Histone H2A type 1-A (H2AC1), Homo sapiens

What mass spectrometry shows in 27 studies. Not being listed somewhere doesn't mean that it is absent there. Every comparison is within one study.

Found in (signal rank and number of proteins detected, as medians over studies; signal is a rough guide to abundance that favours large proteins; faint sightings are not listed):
  sperm; no. 31 of 2600 (3 studies, 12 to 170)
  semen; no. 80 of 1300 (2 studies, 67 to 92)
  SiHa cells; no. 250 of 1400 (1 study)
  C-33 A cells; no. 250 of 1400 (1 study)
  urinary bladder; no. 510 of 4600 (1 study)
  HCC827 cells; no. 450 of 960 (1 study)
  MCF7-TR cells; no. 570 of 1300 (1 study)
  coronary artery; no. 500 of 880 (1 study)
  synovial fibroblasts; no. 800 of 2200 (1 study)
  testis; no. 1500 of 5700 (1 study)
  hippocampus; no. 1300 of 4200 (1 study)
  oocytes; no. 920 of 1900 (1 study)
  MO3.13 cells; no. 1300 of 2000 (1 study)
  BT12 cells; no. 1500 of 2400 (1 study)

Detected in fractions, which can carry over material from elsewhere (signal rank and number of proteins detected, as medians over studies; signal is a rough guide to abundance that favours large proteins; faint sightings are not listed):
  subventricular zone, extracellular matrix; no. 47 of 700 (1 study)
  HCT116 cells, membranes; no. 91 of 2400 (1 study)
  HEp3 xenograft tumor, extracellular matrix (Homo sapiens with Mus musculus); no. 30 of 180 (1 study)
  Jurkat cells, extracellular vesicles; no. 98 of 1600 (1 study)
  JEG-3 cells, extracellular vesicles; no. 230 of 1600 (1 study)
  frontal cortex, extracellular matrix; no. 210 of 900 (1 study)
  fetal cortex cerebroids, cellular CHAPS-soluble fraction; no. 390 of 2700 (1 study)
  middle frontal gyrus, membranes; no. 430 of 1700 (1 study)
  fetal cortex cerebroids, soluble ECM fraction; no. 570 of 2800 (1 study)
  JEG-3 cells, extracellular vesicles (Homo sapiens with Zika virus); no. 450 of 1600 (1 study)
  MDA-MB-231 cells, nucleus; no. 950 of 4600 (1 study)
  HEK293 cells, chromatin; no. 1100 of 4500 (1 study)

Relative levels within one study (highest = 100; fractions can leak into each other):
  hCMEC/D3 cells crude membranes 100, HBMEC/ciB cells crude membranes 76, hCMEC/D3 cells plasma membrane 68, HBMEC/ciB cells plasma membrane 36

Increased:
  diabetic kidney disease vs non-diseased kidney, in formalin-fixed paraffin-embedded kidney explant tissue from humans: 1.8x (n=5)

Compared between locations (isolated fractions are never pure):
  immune-enriched vs tumor-enriched cellular neighborhood, in archival FFPE triple-negative breast cancer tissue, laser-microdissected cellular neighborhoods: 2.1x higher (n=4)
  plasma membrane vs crude membrane in HBMEC/ciB cells, in Homo sapiens HBMEC/ciB cells: 2.2x lower (n=3)
  HBMEC/ciB vs hCMEC/D3 plasma membrane, in Homo sapiens plasma membrane: 1.9x lower (n=3)
  plasma membrane vs crude membrane in hCMEC/D3 cells, in Homo sapiens hCMEC/D3 cells: 1.5x lower (n=3)